== MPN domain-containing protein (MPND), Homo sapiens [Q8N594] ==

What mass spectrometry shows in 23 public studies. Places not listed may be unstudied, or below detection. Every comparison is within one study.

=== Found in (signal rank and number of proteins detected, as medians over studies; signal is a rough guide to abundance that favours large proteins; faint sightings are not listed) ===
* iPSC-derived dopaminergic neurons	no. 3500 of 8800 (1 study)
* D283 Med cells	no. 4900 of 9600 (1 study)
* MDA-MB-231 cells	no. 5400 of 9400 (1 study)
* iPSC-derived cardiomyocytes	no. 5700 of 8600 (2 studies, 4300 to 7000)
* lentoid bodies	no. 5800 of 8700 (1 study)
* LS180 cells	no. 7300 of 11000 (1 study)

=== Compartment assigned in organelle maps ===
* nucleus, including nucleolus	HCC827 cells
* nucleoplasm	HEK293 cells
* nucleus	iNeurons

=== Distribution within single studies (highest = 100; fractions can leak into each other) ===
* MCF7 cells 100, LCC2 cells 65, HCC70 cells 61, HCC1569 cells 49, down to BT-549 cells 35
* MCF7 cells 100, HCC1419 cells 53, CAL-51 cells 53, SUM149PT cells 49, down to MDA-MB-157 cells 35
* KOPN-8 cells 100, Kasumi-10 cells 94, COG-LL-394h cells 88, 697 cells 86, down to BE-13 cells 32
* fractions of neural stem cells: nucleus 100, cytosol 19, whole 16

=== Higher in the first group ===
* human iPSC-derived cells carrying doxycycline-inducible NGN2, cultured feeder-free | day 7 of neuronal induction vs undifferentiated iPSCs | 3.6× (n=3)
* human iPSC-derived cells carrying doxycycline-inducible NGN2, cultured feeder-free | day 14 of neuronal induction vs undifferentiated iPSCs | 3.3× (n=3)
* human induced pluripotent stem cells 201B7 vs human dermal fibroblasts HDF1388 in culture | iPSC 201B7 vs parental dermal fibroblasts | quantified only in iPSC (n=3)
* early-stage non-small cell lung cancer tumours | large cell neuroendocrine carcinoma vs adenocarcinoma | 1.3× (n=10)

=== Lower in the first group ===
* human HEK293 wild-type cells | hypoxia (1% O2, 1 week) vs normoxia (21% O2) | 2× (n=3)
* human HEK293T cells | chronic heat stress 39 °C for 1 day vs 37 °C, wild type | 1.8× (n=3)
* human Ff-I01 iPSCs differentiated into hepatocyte-like cells in 2D culture | day 4 of differentiation vs day 0 iPSCs | 2.2× (n=2)
* human Ff-I01 iPSCs differentiated into hepatocyte-like cells in 2D culture | day 13 of differentiation vs day 0 iPSCs | 2.6× (n=3)
* human Ff-I01 iPSCs differentiated into hepatocyte-like cells in 2D culture | day 21 of differentiation vs day 0 iPSCs | 2.8× (n=3)
* human MDA-MB-231 breast cancer cells | WEHI-092 (6 h) vs DMSO | 1.9× (n=5)

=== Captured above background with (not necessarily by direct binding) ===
* human NCI-H69 small cell lung cancer cells | EZH2 ProtA-TurboID vs IgG control, after DMSO | 3.4× (n=3)

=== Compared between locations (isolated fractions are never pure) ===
* human neural stem cells | nucleus vs whole cell input | 5.9× higher (n=4)
* human neural stem cells | nucleus vs cytosol | 4.9× higher (n=4)

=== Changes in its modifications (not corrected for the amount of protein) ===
* T224 phosphorylation (Q8N594): human BL-2 Burkitt lymphoma cells | 30 min anti-IgM stimulation vs unstimulated, both with DMSO solvent | 1.4× lower (n=2)
* T225 phosphorylation (Q8N594): human DLD-1 cells | 10% serum (10 min) vs untreated | 2.9× lower (n=4)